## Homo sapiens NPEPPS Puromycin-sensitive aminopeptidase (entries 1 to 258 of 1291)

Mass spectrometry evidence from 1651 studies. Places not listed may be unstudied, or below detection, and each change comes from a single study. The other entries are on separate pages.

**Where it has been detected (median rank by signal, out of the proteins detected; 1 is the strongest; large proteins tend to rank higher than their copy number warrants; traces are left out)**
urothelial tumor cells	#39 of 3700 (1 study)
urothelial tumoroids	#40 of 3800 (1 study)
stem cell-derived cerebral organoids	#62 of 5600 (1 study)
premotor cortex	#59 of 3700 (1 study)
Panc 10.05 cells	#73 of 5500 (1 study)
iPSC-derived neuronal cells	#93 of 7600 (1 study)
cytotrophoblast progenitor cells	#58 of 2900 (1 study)
MCF7 and T47D cells	#98 of 7400 (1 study)
T47D cells	#74 of 4300 (8 studies, middle half 41 to 160)
placenta barrier model	#96 of 7000 (1 study)
NCI-H1568 cells	#110 of 7200 (1 study)
RC-K8 cells	#120 of 7800 (1 study)
differentiated neural progenitor cells	#100 of 5900 (1 study)
choroid plexus organoids	#100 of 6300 (1 study)
PC-3 cells	#97 of 4900 (10 studies, middle half 64 to 160)
low-grade serous ovarian cancer cells	#81 of 3400 (1 study)
cortical organoids	#97 of 4800 (5 studies, 70 to 430)
organotypic epidermis	#120 of 6700 (1 study)
renal proximal tubular epithelial cells (Homo sapiens with BK polyomavirus)	#130 of 7500 (1 study)
SNU-C5 cells (Homo sapiens with Escherichia coli)	#150 of 9100 (1 study)
KM12L4a cells	#120 of 5600 (1 study)
retinal pigment epithelium	#140 of 7100 (1 study)
mesangial cells	#140 of 6800 (1 study)
iPSC-derived retinal pigment epithelium	#150 of 7600 (1 study)
medulloblastoma tumor	#150 of 8300 (1 study)
renal proximal tubular epithelial cells	#150 of 7500 (1 study)
MRC-5 cells (Homo sapiens with Simian adenovirus Y25 with Severe acute respiratory syndrome coronavirus 2)	#140 of 5900 (1 study)
HLE-B3 cells	#120 of 4600 (1 study)
THP-1 macrophages (Homo sapiens with Vaccinia virus)	#150 of 7200 (1 study)
MEL202 R625G-DEG cells	#160 of 7900 (1 study)
stem cell-derived cardiomyocyte aggregates	#110 of 4000 (1 study)
CA1 region of hippocampus	#130 of 5300 (1 study)
RMG-1 cells	#92 of 2500 (1 study)
A-498 cells	#160 of 7400 (1 study)
ABC-1 cells	#110 of 3300 (1 study)
osteosarcoma cells	#160 of 7100 (1 study)
ACH-3P cells	#94 of 2600 (1 study)
cancer cell lines	#150 of 6900 (2 studies, 69 to 240)
PNT1A cells	#140 of 5300 (1 study)
A549 cells (Homo sapiens with Simian adenovirus Y25 with Severe acute respiratory syndrome coronavirus 2)	#150 of 6400 (1 study)
COR-L24 cells	#180 of 8500 (1 study)
Patu-T cells	#100 of 2800 (1 study)
osteoblasts	#160 of 7100 (1 study)
OCI-Ly1 cells	#170 of 7900 (1 study)
SNU-C5 cells	#180 of 8000 (1 study)
intestinal epithelial cell monolayers	#150 of 5500 (1 study)
PL45 cells	#99 of 2500 (1 study)
OECM-1 cells	#160 of 6700 (1 study)
kidney tubular epithelial cells	#190 of 9200 (1 study)
MKL-1 cells (Homo sapiens with Merkel cell polyomavirus)	#130 of 3900 (1 study)
entorhinal cortex	#140 of 4800 (1 study)
iPSC-derived astrocytes (Homo sapiens with JC polyomavirus)	#180 of 7600 (1 study)
VCaP cells	#170 of 7100 (1 study)
testis	#160 of 5700 (1 study)
iPSC-derived neural cells	#200 of 8300 (1 study)
pancreatic duct-like organoids	#160 of 5200 (2 studies, 140 to 170)
hippocampus	#140 of 4100 (4 studies, 130 to 210)
glioblastoma tumor	#120 of 3100 (1 study)
pericytes	#180 of 6500 (1 study)
HPAC cells	#150 of 4300 (2 studies, 91 to 200)
synovial membrane	#190 of 7000 (1 study)
hippocampal graft (Homo sapiens with Mus musculus)	#200 of 7600 (1 study)
mammary epithelial and breast cancer cell lines	#150 of 4300 (1 study)
GAMG cells	#190 of 7000 (2 studies, 150 to 220)
LS1034 cells	#200 of 7900 (1 study)
T2 cells	#160 of 4700 (1 study)
HCC1937 cells	#150 of 4100 (1 study)
MDA-MB-231-LM2 cells	#180 of 5600 (1 study)
naive pluripotent stem cells	#160 of 4300 (1 study)
H441 cells	#210 of 7600 (3 studies, 180 to 820)
A549-hACE2 cells	#200 of 6700 (1 study)
cervical squamous cell carcinoma cells	#190 of 6300 (1 study)
urothelial cells	#210 of 7500 (1 study)
UMRC-2 cells	#120 of 2400 (1 study)
HCCLM3 cells	#190 of 5800 (1 study)
perirhinal cortex	#180 of 4900 (1 study)
luminal progenitor cells	#190 of 5800 (1 study)
A549-hACE2 cells (Homo sapiens with Severe acute respiratory syndrome coronavirus 2)	#210 of 6700 (1 study)
PC-3 and PC-3M cells	#130 of 2600 (1 study)
HMC3 cells	#230 of 8100 (2 studies, 140 to 320)
cancer-associated fibroblasts	#210 of 6700 (2 studies, 120 to 310)
oocytes	#120 of 1900 (1 study)
lymphoblastoid cells	#160 of 3600 (2 studies, 140 to 190)
iPSC-derived podocytes	#160 of 3400 (1 study)
pluripotent stem cell-derived neurons	#180 of 4100 (1 study)
D283 Med cells	#270 of 9600 (1 study)
HCT116 cells	#210 of 5600 (30 studies, middle half 170 to 340)
Capan-2 cells	#170 of 3700 (2 studies, 150 to 180)
bronchial epithelial cells (Homo sapiens with Severe acute respiratory syndrome coronavirus 2)	#200 of 5400 (1 study)
urothelial cells (Homo sapiens with BK polyomavirus)	#240 of 7500 (1 study)
SNU-423 cells	#230 of 6600 (1 study)
medulloblastoma	#250 of 7700 (2 studies, 150 to 350)
TT cells	#260 of 8100 (1 study)
endothelial cells	#190 of 4300 (1 study)
UPMM3 cells	#160 of 3200 (1 study)
BT-549 cells	#220 of 5900 (4 studies, 120 to 1400)
H1299 cells	#240 of 7300 (3 studies, 150 to 450)
GSC456 glioblastoma stem cells	#240 of 7000 (1 study)
internal thoracic artery endothelial cells	#160 of 3000 (1 study)
metastatic tumor	#130 of 2100 (1 study)
lentoid bodies	#270 of 8700 (1 study)
HFFF2 cells (Homo sapiens with Human betaherpesvirus 5)	#240 of 6800 (1 study)
Tig120 fibroblasts	#180 of 3500 (1 study)
LS180 cells	#310 of 11000 (1 study)
bronchial epithelial cells (Homo sapiens with Severe acute respiratory syndrome-related coronavirus)	#220 of 5400 (1 study)
cerebral organoids	#240 of 6100 (7 studies, 77 to 690)
SKOV3-IP1 cells	#240 of 6300 (1 study)
ovarian carcinoma	#200 of 4400 (1 study)
pancreatic neuroendocrine neoplasm	#250 of 7000 (1 study)
medulla oblongata	#170 of 2900 (1 study)
pericytes (Homo sapiens with Human immunodeficiency virus 1 with Severe acute respiratory syndrome coronavirus 2)	#250 of 6500 (1 study)
iPSC-derived myoblasts	#230 of 5700 (1 study)
NALM-6 cells	#280 of 8100 (1 study)
293T cells (Homo sapiens with Severe acute respiratory syndrome coronavirus 2)	#270 of 7600 (1 study)
MAST109 cells	#290 of 8700 (1 study)
GP2d cells	#250 of 6200 (1 study)
bone marrow mesenchymal stem cells	#200 of 4000 (3 studies, 160 to 890)
C-28/I2 cells	#200 of 3800 (1 study)
Calu-3 cells (Homo sapiens with Severe acute respiratory syndrome coronavirus 2)	#280 of 7400 (4 studies, 110 to 380)
HFFF2 cells	#270 of 6700 (1 study)
PSN1 cells	#310 of 8900 (1 study)
hTERT RPE-1 cells	#280 of 7100 (3 studies, 200 to 620)
fibroblasts (Homo sapiens with Murine respirovirus)	#280 of 7300 (1 study)
WI-38 cells	#170 of 2500 (1 study)
hepatic progenitor cells	#200 of 3400 (1 study)
dorsolateral prefrontal cortex	#180 of 2800 (1 study)
SCC13 cells	#220 of 4400 (1 study)
NCI-H838 cells	#190 of 3100 (1 study)
iris	#180 of 2800 (1 study)
cultured cancer cells	#310 of 8300 (1 study)
iPSC-derived dopaminergic neurons	#320 of 8800 (1 study)
SW1463 cells	#320 of 8600 (1 study)
A549 cells (Homo sapiens with Severe acute respiratory syndrome coronavirus 2)	#220 of 4100 (4 studies, 89 to 650)
trophoblast stem cells	#250 of 5200 (2 studies, 100 to 400)
SW1990 cells	#290 of 7000 (1 study)
92-1 cells	#190 of 2900 (1 study)
A549 cells (Homo sapiens with Influenza B virus)	#260 of 5300 (1 study)
pericytes (Homo sapiens with Severe acute respiratory syndrome coronavirus 2)	#280 of 6500 (1 study)
BeWo b30 cells	#220 of 4000 (1 study)
midbrain organoids	#230 of 4400 (2 studies, 130 to 330)
cerebral cortex	#240 of 4600 (6 studies, 170 to 340)
MOLT-4 cells	#260 of 5600 (2 studies, 170 to 360)
middle temporal gyrus	#200 of 3200 (1 study)
BT-474 cells	#270 of 5800 (4 studies, 130 to 740)
LM3 cells	#260 of 5300 (1 study)
PeTa cells	#220 of 3700 (1 study)
bladder cancer cell lines	#250 of 4900 (1 study)
skin organoid epidermis	#300 of 7100 (1 study)
HFFF-TERT fibroblasts (Homo sapiens with Human betaherpesvirus 5)	#300 of 7000 (2 studies, 160 to 440)
UPMM2 cells	#200 of 3000 (1 study)
dentate gyrus	#260 of 4900 (1 study)
ovarian clear cell carcinoma cells	#290 of 6100 (1 study)
induced neurons	#280 of 5900 (5 studies, 170 to 570)
valve interstitial cells	#320 of 7600 (1 study)
WaGa cells (Homo sapiens with Merkel cell polyomavirus)	#240 of 4200 (1 study)
iPSC-derived cortical neurons	#280 of 5500 (2 studies, 56 to 490)
giant cell tumor of bone cells	#310 of 7000 (1 study)
enteroids	#300 of 6300 (1 study)
myoblasts	#190 of 2700 (2 studies, 98 to 290)
HFFF-TERT fibroblasts (Homo sapiens with human cytomegalovirus)	#290 of 5800 (1 study)
RERF-LC-KJ cells	#220 of 3300 (1 study)
right atrium	#280 of 5200 (2 studies, 200 to 350)
lung microvascular endothelial cells	#260 of 4600 (1 study)
SeAx cells	#220 of 3500 (1 study)
Expi293F cells	#220 of 3400 (1 study)
MIA PaCa-2 cells	#280 of 5200 (12 studies, middle half 210 to 470)
nasal epithelium ALI culture	#250 of 4300 (1 study)
prostate cancer organoids	#320 of 7100 (1 study)
embryoid bodies	#330 of 7200 (1 study)
SCC61 cells	#220 of 3300 (1 study)
1BR3-hTERT cells	#330 of 7400 (1 study)
SUIT-2.028 cells	#160 of 1700 (1 study)
tumor	#310 of 6200 (1 study)
dental pulp stem cells	#260 of 4400 (1 study)
HFFF-TERT fibroblasts	#330 of 6900 (2 studies, 220 to 440)
fibroblasts (Homo sapiens with human cytomegalovirus)	#320 of 6600 (1 study)
sensorimotor cortex	#230 of 3200 (1 study)
JJN-3 cells	#370 of 8400 (1 study)
Ewing sarcoma xenograft tumors (Homo sapiens with Mus musculus)	#300 of 5600 (1 study)
CFPAC-1 cells	#190 of 2300 (1 study)
nasal epithelium ALI culture (Homo sapiens with Severe acute respiratory syndrome coronavirus 2)	#270 of 4300 (1 study)
Mast97 cells	#380 of 8700 (1 study)
OKF6/TERT1 cells	#260 of 4100 (1 study)
dermal lymphatic endothelial cells	#280 of 4600 (1 study)
iPSC-derived neurons	#330 of 6600 (5 studies, 110 to 720)
UPMD2 cells	#230 of 3200 (1 study)
Huh7 cells (Homo sapiens with SARS coronavirus)	#330 of 6500 (1 study)
pleura	#310 of 5500 (1 study)
frontal cortex	#240 of 3500 (6 studies, 130 to 410)
Caco-2 cells (Homo sapiens with Severe acute respiratory syndrome coronavirus 2)	#290 of 5100 (4 studies, 190 to 580)
ARPE-19 cells	#340 of 6600 (2 studies, 210 to 460)
H9 embryonic stem cells	#280 of 4600 (1 study)
lymph node perfusate	#160 of 1500 (1 study)
iPS cells	#240 of 3400 (5 studies, 220 to 400)
A549 cells (Homo sapiens with Influenza A virus)	#350 of 7100 (4 studies, 230 to 730)
A549 cells	#330 of 6200 (31 studies, middle half 200 to 430)
trophectoderm stem cells	#230 of 3000 (1 study)
A549-ACE2 cells (Homo sapiens with Severe acute respiratory syndrome coronavirus 2)	#320 of 5700 (3 studies, 300 to 520)
brain	#260 of 3800 (5 studies, 110 to 350)
HFFF-TERT fibroblasts (Homo sapiens with Vaccinia virus)	#360 of 6900 (2 studies, 260 to 450)
temporal cortex	#300 of 4800 (2 studies, 250 to 340)
epidermis	#180 of 1900 (3 studies, 170 to 660)
RKO cells	#320 of 5600 (8 studies, middle half 300 to 440)
MNT-1 cells	#330 of 5800 (2 studies, 140 to 520)
kidney tubulointerstitium	#360 of 6800 (1 study)
cultured adipocytes	#340 of 6000 (1 study)
olfactory bulb	#240 of 3000 (2 studies, 120 to 360)
cholangiocytes	#380 of 7500 (1 study)
pancreatic cancer cells	#350 of 6300 (3 studies, 250 to 460)
QBI-293 cells	#370 of 7000 (1 study)
CHLA-266 cells	#230 of 2700 (1 study)
brainstem	#280 of 4000 (1 study)
parietal cortex	#270 of 3700 (1 study)
Calu-3 cells	#380 of 7400 (2 studies, 370 to 400)
RD cells (Homo sapiens with Enterovirus A71)	#230 of 2600 (1 study)
mitral valve	#240 of 3000 (1 study)
MCF7 cells	#290 of 4200 (36 studies, middle half 180 to 430)
ovarian tumor	#380 of 7300 (3 studies, 370 to 830)
hESC-derived organoids	#380 of 7200 (1 study)
HFF-1 cells (Homo sapiens with Human betaherpesvirus 5)	#320 of 5100 (1 study)
ReN-derived astrocytes	#220 of 2300 (1 study)
K029A cells	#370 of 6600 (1 study)
lymphoma cell lines	#430 of 9100 (1 study)
2102Ep cells	#260 of 3200 (1 study)
head and neck squamous cell carcinoma tumor	#440 of 9200 (1 study)
substantia nigra	#260 of 3200 (4 studies, 110 to 320)
HPAF-II cells	#280 of 3800 (2 studies, 250 to 310)
HK-2 cells (Homo sapiens with Severe acute respiratory syndrome coronavirus 2)	#300 of 4300 (1 study)
peripheral blood mononuclear cells	#350 of 5900 (5 studies, 130 to 760)
MRC-5 cells	#270 of 3500 (3 studies, 120 to 460)
293T cells	#340 of 5400 (2 studies, 280 to 390)
ocular surface	#180 of 1600 (1 study)
lung tumor	#320 of 4700 (5 studies, 140 to 1100)
left atrium	#340 of 5300 (1 study)
HFE cells	#190 of 1700 (1 study)
T24 cells	#350 of 5700 (3 studies, 83 to 1100)
Hep3B2.1-7 cells	#380 of 6600 (1 study)
induced pluripotent stem cells	#390 of 7000 (20 studies, middle half 330 to 520)
UT-7 cells	#360 of 5900 (1 study)
SET-2 cells	#360 of 5900 (1 study)
A549-ACE2 cells	#360 of 5700 (3 studies, 350 to 540)
HEK293T cells	#340 of 5100 (48 studies, middle half 250 to 490)
CD4+CCR6+ T cells	#340 of 5000 (1 study)
NUGC cells	#230 of 2200 (1 study)
EA.hy926 cells	#420 of 7900 (2 studies, 330 to 520)
SW480 cells	#390 of 6700 (8 studies, middle half 330 to 560)
U1 cells (Homo sapiens with Human immunodeficiency virus 1)	#380 of 6400 (1 study)
nasal mucosa	#300 of 4000 (1 study)
skin epidermis	#74 of 240 (1 study)
lens	#140 of 880 (2 studies, 130 to 160)
skeletal muscle	#220 of 2100 (17 studies, middle half 170 to 280)
A1847 cells	#320 of 4400 (1 study)
glioma stem cells	#410 of 7000 (3 studies, 260 to 600)
upper respiratory tract swabs (Homo sapiens with Severe acute respiratory syndrome coronavirus 2)	#170 of 1200 (1 study)
dermal microvascular endothelial cells	#400 of 6700 (2 studies, 200 to 600)
SK-N-SH cells (Homo sapiens with Severe acute respiratory syndrome coronavirus 2)	#330 of 4600 (1 study)
NT2-D1 cells	#340 of 4800 (1 study)
RD cells	#430 of 7700 (2 studies, 390 to 480)